== Podxl2 Podocalyxin-like 2, Rattus norvegicus ==

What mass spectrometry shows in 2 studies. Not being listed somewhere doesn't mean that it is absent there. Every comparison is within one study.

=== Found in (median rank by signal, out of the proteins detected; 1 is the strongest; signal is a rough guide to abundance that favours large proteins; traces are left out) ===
cortical neurons	#2900 of 4700 (1 study)

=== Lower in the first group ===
thapsigargin 200 nM (16 h) vs untreated — rat INS-1E insulinoma cells — 1.5× (n=2)
thapsigargin 200 nM (24 h) vs untreated — rat INS-1E insulinoma cells — 1.7× (n=2)